Title: Indoleacetic acid

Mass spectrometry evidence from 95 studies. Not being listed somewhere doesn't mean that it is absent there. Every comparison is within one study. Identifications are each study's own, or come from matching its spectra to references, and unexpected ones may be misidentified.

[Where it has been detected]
blood plasma (Homo sapiens)  19 studies
blood serum (Homo sapiens)  11 studies
blood serum (Mus musculus)  7 studies
blood plasma (Mus musculus)  7 studies
feces (Mus musculus)  6 studies
urine (Homo sapiens)  5 studies
feces (Homo sapiens)  5 studies
cecal contents (Mus musculus)  5 studies
feces (microbial community with Homo sapiens)  3 studies
saliva (Homo sapiens)  2 studies
urine (Mus musculus)  2 studies
colon contents (Mus musculus)  2 studies
right ventricle (Rattus norvegicus)  2 studies
blood plasma (Rattus norvegicus)  2 studies
cultured cells (Breviolum minutum)  1 study
blood plasma (Canis lupus familiaris)  1 study
blood plasma (Capra hircus)  1 study
hemolymph (Cherax tenuimanus)  1 study
cultured cells (Eggerthella lenta)  1 study
scalp (Homo sapiens)  1 study
cord blood plasma (Homo sapiens)  1 study
blood serum (Homo sapiens with Plasmodium falciparum)  1 study
liver (Homo sapiens)  1 study
cerebrospinal fluid (Homo sapiens)  1 study
U2OS cells (Homo sapiens)  1 study
HEK293T cells (Homo sapiens)  1 study
MDA-MB-231 cells (Homo sapiens)  1 study
pupa (Megachile rotundata)  1 study
blood serum (Mus musculus with Bacteroides thetaiotaomicron with Collinsella aerofaciens with Eubacterium rectale with Parabacteroides distasonis with Edwardsiella tarda)  1 study
blood serum (Mus musculus with Bacteroides thetaiotaomicron with Collinsella aerofaciens with Eubacterium rectale with Parabacteroides distasonis with Edwardsiella tarda with Clostridium sporogenes)  1 study
blood serum (Mus musculus with Bacteroides thetaiotaomicron)  1 study
blood serum (Mus musculus with Clostridium sporogenes)  1 study
urine (Mus musculus with Bacteroides thetaiotaomicron)  1 study
urine (Mus musculus with Bacteroides thetaiotaomicron with Collinsella aerofaciens with Eubacterium rectale with Parabacteroides distasonis with Edwardsiella tarda)  1 study
urine (Mus musculus with Bacteroides thetaiotaomicron with Collinsella aerofaciens with Eubacterium rectale with Parabacteroides distasonis with Edwardsiella tarda with Clostridium sporogenes)  1 study
urine (Mus musculus with Clostridium sporogenes)  1 study
urine (Mus musculus with Citrobacter portucalensis)  1 study
blood plasma (Mus musculus with Plasmodium chabaudi)  1 study
cecum (Mus musculus with Escherichia coli)  1 study
cecum (Mus musculus)  1 study
lung (Mus musculus)  1 study
heart (Mus musculus)  1 study
bone marrow-derived macrophages (Mus musculus)  1 study
colon mucosa (Mus musculus)  1 study
bladder (Mus musculus)  1 study
stomach contents (Mus musculus)  1 study
mid small intestine contents (Mus musculus)  1 study
distal small intestine contents (Mus musculus)  1 study
feces (Mus musculus with Limosilactobacillus reuteri)  1 study
extensor digitorum longus muscle (Mus musculus)  1 study
soleus muscle (Mus musculus)  1 study
CD4+ T cells (Mus musculus)  1 study
CD8+ T cells (Mus musculus)  1 study
flag leaf (Oryza sativa)  1 study
rumen fluid (Ovis aries)  1 study
kidney (Rattus norvegicus)  1 study
lung (Rattus norvegicus)  1 study
liver (Rattus norvegicus)  1 study
cultured cells (Symbiodinium microadriaticum)  1 study
edible part (Zea mays)  1 study
open ocean surface seawater (microbial community)  1 study
seawater (microbial community)  1 study
sea ice (microbial community)  1 study

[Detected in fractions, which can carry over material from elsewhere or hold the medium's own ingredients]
cultured cells, culture medium (Eggerthella lenta)  1 study
cultured cells, culture medium (Escherichia coli)  1 study
HT-29 cells, culture medium (Homo sapiens)  1 study
Caco-2 cells, culture medium (Homo sapiens)  1 study

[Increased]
STZ plus high-fat diet (STAM) vs control at 4 weeks of age — serum of male C57BL/6 STAM-model mice at 4 weeks of age — 1.6-fold (n=5)
G6pd knockout vs G6pd control — activated splenic naive CD8+ T cells from male C57BL/6J mice, cultured with anti-CD3, anti-CD28 and IL-2 for 24 h — 38-fold (n=3)
Pgd knockout vs Pgd flox/flox control — activated splenic CD8+ T cells from mice, cultured 24 h with anti-CD3, anti-CD28 and IL-2 — 3-fold (n=3)
24 h after C. difficile challenge vs before challenge — cecal content of cefoperazone-treated adult C57BL/6 mice — 7.4-fold (n=7)
30 h after C. difficile challenge vs before challenge — cecal content of cefoperazone-treated adult C57BL/6 mice — 13-fold (n=7)
conventional microbiota vs germ-free — cecal contents of adult male Swiss Webster mice — 16-fold (n=3)
restraint stress (collected immediately) vs naive — caecal contents of adult male conventional C57BL/6J mice — 2.6-fold (n=7)
DSM 2243 culture vs uninoculated medium, both with 10 mM acetate at 50 h — culture supernatant of Eggerthella lenta in defined EDM1 medium — 8.9-fold (n=3)
AB8n2 culture vs uninoculated medium, both with 10 mM acetate at 50 h — culture supernatant of Eggerthella lenta in defined EDM1 medium — 13-fold (n=3)
Valencia culture vs uninoculated medium, both with 10 mM acetate at 50 h — culture supernatant of Eggerthella lenta in defined EDM1 medium — 13-fold (n=3)
10 mM acetate vs 0 mM acetate in DSM 2243 cultures at 50 h — culture supernatant of Eggerthella lenta in defined EDM1 medium — 13-fold (n=3); this study has 5 more such comparisons
1 mM acetate vs no added acetate, strain AB8n2, 47.5 h — culture supernatant of Eggerthella lenta grown in defined EDM1 medium — 2.9-fold (n=3)
10 mM acetate vs no added acetate, strain AB8n2, 47.5 h — culture supernatant of Eggerthella lenta grown in defined EDM1 medium — 2.3-fold (n=3)
conventional microbiota vs germ-free — feces of adult male Swiss Webster mice — 5.4-fold (n=3)
week 2 vs week 1 after diagnosis — stool of people with primary Clostridioides difficile infection — 3.3-fold (n=46)
Altered Schaedler Flora colonization vs germ-free — feces of adult C57BL/6 mice — 2.9-fold (n=7)
specific-pathogen-free microbiota vs germ-free — feces of adult C57BL/6 mice — 5.3-fold (n=6)
amoxicillin vs vehicle — luminal contents of the mid small intestine of C57BL/6 mice — 2.2-fold (n=6)
rewatering for 15 days after drought vs well-watered control — shoots of six-month-old potted Haloxylon salicornicum seedlings — 3.4-fold (n=4)

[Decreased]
amlodipine vs DMSO vehicle — human A549 lung adenocarcinoma cells — 2.1-fold (n=12)
CSF1-Fc vs saline, both fasted 24 h — serum of adult male mice — 2.1-fold (n=4)
low-fiber purified diet vs chow, both with anti-PD-1 — serum of female C57BL/6J mice bearing subcutaneous tumors — 1.5-fold (n=8)
simplified microbiota colonization vs germ-free — cecum content of 12-week-old mice — 2.6-fold (n=8)
amoxicillin vs vehicle — luminal contents of the cecum of C57BL/6 mice — 2-fold (n=6)
129S6 vs C57BL/6J — cecal contents of male 129S6 mice fed a high-fat diet vs cecal contents of male C57BL/6J mice fed a high-fat diet — 3.5-fold (n=6)
amoxicillin vs vehicle — luminal contents of the colon of C57BL/6 mice — 1.7-fold (n=5)
antibiotic mix plus Triton X-100 vs untreated — Symbiodinium microadriaticum cultures (strain RT61) grown in F/2 medium — 1.6-fold (n=5)
48 h vs 6 h of growth in BHI-R medium — anaerobic liquid cultures of Eggerthella lenta (cells and medium) — 1.5-fold (n=3)
48 h vs 6 h of growth in CHG-R medium — anaerobic liquid cultures of Eggerthella lenta (cells and medium) — 1.6-fold (n=3)
hypoxia (2% O2) vs normoxia (21% O2) — human HCT-116 colorectal cancer cells, aqueous-phase metabolite extract — 4.7-fold (n=10)
anoxia (0.1% O2) vs normoxia (21% O2) — human HCT-116 colorectal cancer cells, aqueous-phase metabolite extract — 5-fold (n=10)
Bacteroides thetaiotaomicron mono-colonization vs germ-free — urine of adult male Swiss Webster mice — 1.8-fold (n=3)